== Internode 9 compared with internode 5 in 7-month-old sugarcane culms ==

In sugarcane the stalk matures from the top down, so an internode lower on the culm is older and stores more sucrose than one near the apex. Here internode 9 and internode 5 were taken from the same greenhouse-grown plants of cultivar SP80-3280 at 7 months of age, and their proteins were compared by label-free data-independent mass spectrometry.

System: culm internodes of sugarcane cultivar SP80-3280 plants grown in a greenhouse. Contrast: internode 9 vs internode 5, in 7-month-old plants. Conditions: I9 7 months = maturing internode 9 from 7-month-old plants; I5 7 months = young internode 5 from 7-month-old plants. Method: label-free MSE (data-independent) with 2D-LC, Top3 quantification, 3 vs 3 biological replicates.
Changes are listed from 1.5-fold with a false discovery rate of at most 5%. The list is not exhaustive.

Of 856 proteins compared, 48 were higher and 76 lower in “I9 7 months” than in “I5 7 months”.

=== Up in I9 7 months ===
{"gene_or_accession": "SCCCRZ1001C08", "name": "60s ribosomal protein l4", "fold": "6.4x", "consistent_replicates": "2/2", "q": 0.02}
{"gene_or_accession": "SCCCLR1076G12", "name": "act7 orysi ame full actin 7", "fold": "4.8x", "consistent_replicates": "3/3", "q": 0.0004}
{"gene_or_accession": "SCCCST2002D08", "name": "o methyltransferase zrp4", "fold": "4.8x", "consistent_replicates": "3/3", "q": 0.0004}
{"gene_or_accession": "SCCCLR2001C05", "name": "stem specific protein tsjt1", "fold": "3.9x", "consistent_replicates": "3/3", "q": 0.002}
{"gene_or_accession": "SCCCCL4003D01", "name": "glutathione transferase30", "fold": "3.7x", "consistent_replicates": "3/3", "q": 0.01}
{"gene_or_accession": "SCJFRT2054E01", "name": "3 n debenzoyl 2 deoxytaxol n benzoyltransferase like", "fold": "3.5x", "consistent_replicates": "3/3", "q": 0.004}
{"gene_or_accession": "SCJFRZ2033C10", "name": "ras association and pleckstrin homology domains 1 isoform 2", "fold": "3.4x", "consistent_replicates": "3/3", "q": 0.02}
{"gene_or_accession": "SCJLLR1107G01", "name": "auxin induced protein pcnt115", "fold": "3.4x", "consistent_replicates": "3/3", "q": 0.02}
{"gene_or_accession": "SCCCLR2001H02", "name": "ramosa 1 enhancer locus 2", "fold": "3.3x", "consistent_replicates": "3/3", "q": 0.05}
{"gene_or_accession": "SCEZLB1006G09", "name": "pyruvate cytosolic isozyme", "fold": "2.6x", "consistent_replicates": "3/3", "q": 0.03}
{"gene_or_accession": "SCEZLB1010C01", "name": "annexin d4 like", "fold": "2.4x", "consistent_replicates": "3/3", "q": 0.01}
{"gene_or_accession": "SCCCLR1065E11", "name": "hypothetical protein SORBIDRAFT 03g008950 Sorghum bicolor", "fold": "2.4x", "consistent_replicates": "3/3", "q": 0.02}
{"gene_or_accession": "SCJLLR1103G09", "name": "ef hand family expressed", "fold": "2.4x", "consistent_replicates": "3/3", "q": 0.04}
{"gene_or_accession": "SCCCHR1002F08", "name": "prolyl carboxypeptidase like protein precursor", "fold": "2.3x", "consistent_replicates": "3/3", "q": 0.02}
{"gene_or_accession": "SCBFLR1083E03", "name": "nucleoside diphosphate kinase i", "fold": "2.3x", "consistent_replicates": "3/3", "q": 0.03}
{"gene_or_accession": "SCCCRZ1002F04", "name": "hypersensitive induced response protein", "fold": "2.3x", "consistent_replicates": "3/3", "q": 0.01}
{"gene_or_accession": "SCCCRT1001H04", "name": "auxin induced protein pcnt115", "fold": "2.2x", "consistent_replicates": "3/3", "q": 0.03}
{"gene_or_accession": "SCJFLR1073D12", "name": "mitochondrial aldehyde dehydrogenase aldh2a", "fold": "2.2x", "consistent_replicates": "3/3", "q": 0.02}
{"gene_or_accession": "SCBGLR1003B07", "name": "gtp binding protein sar1a", "fold": "2.2x", "consistent_replicates": "3/3", "q": 0.05}
{"gene_or_accession": "SCEZHR1055E03", "name": "low quality protein tropinone reductase 1 like", "fold": "2.2x", "consistent_replicates": "3/3", "q": 0.03}
{"gene_or_accession": "SCEPLB1041F10", "name": "iq calmodulin binding motif family protein", "fold": "2.1x", "consistent_replicates": "3/3", "q": 0.03}
{"gene_or_accession": "SCCCAD1001C08", "name": "peroxidase 42 precursor", "fold": "2.1x", "consistent_replicates": "3/3", "q": 0.01}
{"gene_or_accession": "SCCCLR1068B08", "name": "fiber protein fb19", "fold": "2x", "consistent_replicates": "3/3", "q": 0.04}
{"gene_or_accession": "SCCCLR1048H09", "name": "catalase cata", "fold": "2x", "consistent_replicates": "3/3", "q": 0.01}
{"gene_or_accession": "SCVPCL6041E09", "name": "leukotriene a 4 hydrolase", "fold": "2x", "consistent_replicates": "3/3", "q": 0.04}
{"gene_or_accession": "SCQGLR1062E12", "name": "glyoxalase i", "fold": "2x", "consistent_replicates": "3/3", "q": 0.01}
{"gene_or_accession": "SCVPLB1020H01", "name": "40s ribosomal protein s11", "fold": "1.9x", "consistent_replicates": "2/2", "q": 0.05}
{"gene_or_accession": "SCJFRZ2015G01", "name": "60s ribosomal protein l18", "fold": "1.9x", "consistent_replicates": "3/3", "q": 0.03}
{"gene_or_accession": "SCEQLR1029E05", "name": "probable cinnamyl alcohol dehydrogenase 8c like", "fold": "1.9x", "consistent_replicates": "3/3", "q": 0.04}
{"gene_or_accession": "SCCCLR1022D02", "name": "vacuolar atpase subunit h protein", "fold": "1.9x", "consistent_replicates": "3/3", "q": 0.03}
{"gene_or_accession": "SCCCLR1079B06", "name": "cytosolic phosphoglycerate kinase 1", "fold": "1.9x", "consistent_replicates": "3/3", "q": 0.02}
{"gene_or_accession": "SCCCLR1C01B04", "name": "adp ribosylation factor like protein 8a", "fold": "1.9x", "consistent_replicates": "3/3", "q": 0.03}
{"gene_or_accession": "SCQSST3114C09", "name": "peroxidase 2 precursor", "fold": "1.8x", "consistent_replicates": "3/3", "q": 0.03}
{"gene_or_accession": "SCEQRT1025H04", "name": "heat shock protein 101", "fold": "1.8x", "consistent_replicates": "3/3", "q": 0.04}
{"gene_or_accession": "SCUTST3086G11", "name": "chlorophyll a b binding protein", "fold": "1.8x", "consistent_replicates": "3/3", "q": 0.03}
{"gene_or_accession": "SCUTLR2023A09", "name": "cortical cell delineating protein precursor", "fold": "1.8x", "consistent_replicates": "3/3", "q": 0.03}
{"gene_or_accession": "SCCCLR1048A07", "name": "af083327 1101 kda heat shock protein", "fold": "1.8x", "consistent_replicates": "3/3", "q": 0.03}
{"gene_or_accession": "SCJLRT1016A04", "name": "plastid lipid associated protein 2", "fold": "1.8x", "consistent_replicates": "3/3", "q": 0.03}
{"gene_or_accession": "SCEZLB1007D07", "name": "polyphenol oxidase", "fold": "1.8x", "consistent_replicates": "3/3", "q": 0.02}
{"gene_or_accession": "SCCCLR1048G01", "name": "asparaginyl trna cytoplasmic 3", "fold": "1.8x", "consistent_replicates": "3/3", "q": 0.03}
{"gene_or_accession": "SCJFRZ2015C05", "name": "annexin d4 like", "fold": "1.7x", "consistent_replicates": "3/3", "q": 0.02}
{"gene_or_accession": "SCCCRZ2002C11", "name": "cytosolic factor like protein", "fold": "1.7x", "consistent_replicates": "3/3", "q": 0.04}
{"gene_or_accession": "SCVPLB1016F07", "name": "polyphenol oxidase", "fold": "1.7x", "consistent_replicates": "3/3", "q": 0.03}
{"gene_or_accession": "SCVPRZ2035F03", "name": "peroxidase 2 like", "fold": "1.6x", "consistent_replicates": "3/3", "q": 0.03}
{"gene_or_accession": "SCAGLR1043F02", "name": "70kda heat shock protein", "fold": "1.6x", "consistent_replicates": "3/3", "q": 0.03}
{"gene_or_accession": "SCJFLR1013F02", "name": "glutamine synthetase", "fold": "1.6x", "consistent_replicates": "3/3", "q": 0.03}
{"gene_or_accession": "SCCCRZ1C01H06", "name": "hypothetical protein SORBIDRAFT 08g001950 Sorghum bicolor", "fold": "1.5x", "consistent_replicates": "3/3", "q": 0.04}
{"gene_or_accession": "SCJFLR1073H09", "name": "enolase 1", "fold": "1.5x", "consistent_replicates": "3/3", "q": 0.05}

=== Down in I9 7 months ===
{"id": "SCCCRZ1002G07", "protein": "sucrose synthase 2", "fold": "4.2x", "consistent_replicates": "3/3", "q": 0.0004}
{"id": "SCAGLR2033D10", "protein": "serine hydroxymethyltransferase", "fold": "4x", "consistent_replicates": "3/3", "q": 0.002}
{"id": "SCEQLB1067F01", "protein": "vegetative storage protein pni288", "fold": "3.9x", "consistent_replicates": "3/3", "q": 0.002}
{"id": "SCBFST3136C07", "protein": "profilin expressed", "fold": "3.9x", "consistent_replicates": "2/2", "q": 0.006}
{"id": "SCUTLR1058B02", "protein": "s adenosylmethionine synthetase 1", "fold": "3.8x", "consistent_replicates": "3/3", "q": 0.0004}
{"id": "SCJFRT1007H07", "protein": "af271894 1 lipoxygenase", "fold": "3.5x", "consistent_replicates": "3/3", "q": 0.003}
{"id": "SCUTLR2023H05", "protein": "r40g2 protein", "fold": "3.4x", "consistent_replicates": "3/3", "q": 0.004}
{"id": "SCCCRT1001E01", "protein": "af271894 1 lipoxygenase", "fold": "3.3x", "consistent_replicates": "3/3", "q": 0.004}
{"id": "SCVPLB1015D02", "protein": "villin expressed", "fold": "3.3x", "consistent_replicates": "3/3", "q": 0.01}
{"id": "SCCCLB1025H11", "protein": "protein transporter", "fold": "3.2x", "consistent_replicates": "2/2", "q": 0.01}
{"id": "SCEPRZ1011A02", "protein": "cinnamyl alcohol dehydrogenase", "fold": "3.1x", "consistent_replicates": "3/3", "q": 0.003}
{"id": "SCQGLR1019G02", "protein": "udp glucose 6 expressed", "fold": "3x", "consistent_replicates": "3/3", "q": 0.003}
{"id": "SCQGST3153H08", "protein": "", "fold": "3x", "consistent_replicates": "3/3", "q": 0.05}
{"id": "SCCCRT3002G10", "protein": "hessian fly response gene 1 protein", "fold": "2.8x", "consistent_replicates": "3/3", "q": 0.005}
{"id": "SCJFRZ2031H09", "protein": "membrane steroid binding protein 1", "fold": "2.7x", "consistent_replicates": "3/3", "q": 0.02}
{"id": "SCCCLR1C01A02", "protein": "protein disulfide isomerase7 precursor", "fold": "2.7x", "consistent_replicates": "3/3", "q": 0.005}
{"id": "SCEPCL6019C02", "protein": "hypothetical protein SORBIDRAFT 06g028450 Sorghum bicolor", "fold": "2.6x", "consistent_replicates": "3/3", "q": 0.01}
{"id": "SCCCLR1C01H05", "protein": "serine carboxypeptidase precursor", "fold": "2.5x", "consistent_replicates": "3/3", "q": 0.004}
{"id": "SCAGLR1021D02", "protein": "ubiquitin conjugating enzyme e2 n", "fold": "2.4x", "consistent_replicates": "3/3", "q": 0.05}
{"id": "SCCCLR1070E06", "protein": "eukaryotic translation initiation factor 5a2", "fold": "2.4x", "consistent_replicates": "3/3", "q": 0.01}
{"id": "SCRFLR2034C11", "protein": "membrane steroid binding protein 1", "fold": "2.3x", "consistent_replicates": "3/3", "q": 0.04}
{"id": "SCCCLR1001B07", "protein": "atp synthase delta chain", "fold": "2.3x", "consistent_replicates": "3/3", "q": 0.02}
{"id": "SCQGLR1086B07", "protein": "selenium binding protein", "fold": "2.3x", "consistent_replicates": "2/2", "q": 0.04}
{"id": "SCCCLR1001G06", "protein": "s adenosylmethionine synthetase 1", "fold": "2.3x", "consistent_replicates": "3/3", "q": 0.02}
{"id": "SCEQRT1026A03", "protein": "hypothetical protein SORBIDRAFT 01g028410 Sorghum bicolor", "fold": "2.3x", "consistent_replicates": "2/2", "q": 0.03}
{"id": "SCCCLR1C05G08", "protein": "peroxidase atp6a", "fold": "2.2x", "consistent_replicates": "3/3", "q": 0.01}
{"id": "SCBFLR1026E07", "protein": "coatomer subunit gamma", "fold": "2.1x", "consistent_replicates": "3/3", "q": 0.05}
{"id": "SCJFRZ2006H05", "protein": "", "fold": "2.1x", "consistent_replicates": "2/2", "q": 0.03}
{"id": "SCEQLR1007C02", "protein": "adapter related protein complex 1 beta 1 expressed", "fold": "2.1x", "consistent_replicates": "3/3", "q": 0.05}
{"id": "SCCCLR1022B02", "protein": "hypothetical protein SORBIDRAFT 03g002930 Sorghum bicolor", "fold": "2.1x", "consistent_replicates": "3/3", "q": 0.03}
{"id": "SCCCRZ2001C11", "protein": "usp family protein", "fold": "2x", "consistent_replicates": "3/3", "q": 0.01}
{"id": "SCCCRZ1002F11", "protein": "beta tubulin r2242", "fold": "2x", "consistent_replicates": "3/3", "q": 0.03}
{"id": "SCCCRZ1C01H05", "protein": "loc100285980 precursor", "fold": "2x", "consistent_replicates": "3/3", "q": 0.03}
{"id": "SCCCLR1048D07", "protein": "phenylalanine ammonia lyase", "fold": "2x", "consistent_replicates": "3/3", "q": 0.05}
{"id": "SCSGLR1045G11", "protein": "cml7 orysj ame full probable calcium binding protein cml7 ame full calmodulin like protein 7", "fold": "2x", "consistent_replicates": "3/3", "q": 0.04}
{"id": "SCCCLR1079C11", "protein": "drepp2 protein", "fold": "1.9x", "consistent_replicates": "3/3", "q": 0.01}
{"id": "SCCCCL4015F02", "protein": "5 methyltetrahydropteroyltriglutamate homocysteine expressed", "fold": "1.9x", "consistent_replicates": "3/3", "q": 0.01}
{"id": "SCBGLR1023H10", "protein": "poly binding protein", "fold": "1.8x", "consistent_replicates": "3/3", "q": 0.02}
{"id": "SCCCCL3080H11", "protein": "catalase isozyme b", "fold": "1.8x", "consistent_replicates": "3/3", "q": 0.02}
{"id": "SCCCLR1069B09", "protein": "caffeoyl 3 o methyltransferase 1", "fold": "1.8x", "consistent_replicates": "2/2", "q": 0.03}
{"id": "SCVPRZ2037B11", "protein": "dihydropyrimidine dehydrogenase", "fold": "1.7x", "consistent_replicates": "3/3", "q": 0.05}
{"id": "SCCCRT1002F10", "protein": "late embryogenesis abundant protein", "fold": "1.7x", "consistent_replicates": "3/3", "q": 0.03}
{"id": "SCRFLR1012F02", "protein": "alpha glucan protein synthase", "fold": "1.7x", "consistent_replicates": "3/3", "q": 0.05}
{"id": "SCCCRZ1003A10", "protein": "cell division cycle protein expressed", "fold": "1.6x", "consistent_replicates": "3/3", "q": 0.03}
{"id": "SCJLLR1054C07", "protein": "mitochondrial processing peptidase beta subunit", "fold": "1.6x", "consistent_replicates": "3/3", "q": 0.04}
{"id": "SCQGLR1041A10", "protein": "glyoxysomal fatty acid beta oxidation multifunctional protein mfp a", "fold": "1.6x", "consistent_replicates": "3/3", "q": 0.05}
{"id": "SCCCRZ2002D07", "protein": "elongation factor 1 delta 1", "fold": "1.6x", "consistent_replicates": "3/3", "q": 0.05}

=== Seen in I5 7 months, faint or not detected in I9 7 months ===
{"id": "SCCCLR2003G06", "protein": "thaumatin like cytokinin binding expressed", "replicates_detected": "3/3"}
{"id": "SCCCLR1C08H04", "protein": "hypothetical protein SORBIDRAFT 10g000230 Sorghum bicolor", "replicates_detected": "3/3"}
{"id": "SCCCCL3001C09.b", "protein": "kda class ii heat shock", "replicates_detected": "3/3"}
{"id": "SCQSLR1089E02", "protein": "hypothetical protein SORBIDRAFT 04g001720 Sorghum bicolor", "replicates_detected": "3/3"}
{"id": "SCEQRT1033D01", "protein": "loc100284565 precursor", "replicates_detected": "3/3"}
{"id": "SCCCST1005A11", "protein": "ricin agglutinin family protein", "replicates_detected": "3/3"}
{"id": "SCCCLR1C03A12", "protein": "heat shock factor binding protein 1", "replicates_detected": "3/3"}
{"id": "SCJLLR2013G10", "protein": "hypothetical protein SORBIDRAFT 01g033730 Sorghum bicolor", "replicates_detected": "3/3"}
{"id": "SCCCLB1021A03", "protein": "hypothetical protein SORBIDRAFT 01g028010 Sorghum bicolor", "replicates_detected": "3/3"}
{"id": "SCCCLR1072H03", "protein": "cell death related protein", "replicates_detected": "3/3"}
{"id": "SCSGFL4035H08", "protein": "cytochrome b5", "replicates_detected": "3/3"}
{"id": "SCVPRT2074C10", "protein": "ubiquitin conjugating enzyme e2 7", "replicates_detected": "3/3"}
{"id": "SCQSRT1035E09", "protein": "pleckstrin homology domain family a", "replicates_detected": "3/3"}
{"id": "SCCCRZ2002C12", "protein": "40s ribosomal protein s18", "replicates_detected": "3/3"}
{"id": "SCCCCL4009G05", "protein": "adp ribosylation factor 3", "replicates_detected": "3/3"}
{"id": "SCCCRZ2002G09", "protein": "lipid binding protein", "replicates_detected": "3/3"}
{"id": "SCEQRT1024D03", "protein": "peroxidase 24 precursor", "replicates_detected": "3/3"}
{"id": "SCAGLR1043H01", "protein": "porphobilinogen deaminase", "replicates_detected": "3/3"}
{"id": "SCCCLR1C07G02", "protein": "ras related protein rab 6a", "replicates_detected": "3/3"}
{"id": "SCEZRZ1016E12", "protein": "atp citrate expressed", "replicates_detected": "3/3"}
{"id": "SCRFLR1012F09", "protein": "peptidyl prolyl cis trans isomerase cyp19 4 precursor", "replicates_detected": "3/3"}
{"id": "SCRFLB1054D10", "protein": "hsp20 alpha crystallin family protein", "replicates_detected": "3/3"}
{"id": "SCCCCL4009F05", "protein": "beta d xylosidase 4 like", "replicates_detected": "3/3"}
{"id": "SCRFLB1056H05", "protein": "tyrosyl trna synthetase", "replicates_detected": "3/3"}
{"id": "SCAGLR2011F12", "protein": "temperature induced lipocalin 1", "replicates_detected": "3/3"}
{"id": "SCCCLR1066H08", "protein": "thioredoxin h type", "replicates_detected": "3/3"}
{"id": "SCCCST3006A04", "protein": "soluble acid invertase", "replicates_detected": "3/3"}
{"id": "SCCCLR2C02H08", "protein": "hypothetical protein SORBIDRAFT 03g025500 Sorghum bicolor", "replicates_detected": "3/3"}
{"id": "SCCCLR1077G10", "protein": "protein disulfide isomerase related protein", "replicates_detected": "3/3"}

Proteins typical of young, growing tissue are lower in the older internode, including sucrose synthase 2, UDP-glucose dehydrogenase, two S-adenosylmethionine synthetases, two lipoxygenases, profilin and villin. Internode 9 instead has more of several stress and redox proteins such as a glutathione transferase, catalase, glyoxalase I, peroxidase 42 and annexin D4-like proteins.